Title: Daphnia magna APZ42_030846 MINDY_DUB domain-containing protein

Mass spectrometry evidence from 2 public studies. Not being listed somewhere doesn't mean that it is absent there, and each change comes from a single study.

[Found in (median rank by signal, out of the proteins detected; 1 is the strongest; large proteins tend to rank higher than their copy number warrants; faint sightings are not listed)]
- whole organism; no. 810 of 2300 (1 study)
- gut; no. 1300 of 5000 (1 study)
- whole body; no. 1400 of 4400 (1 study)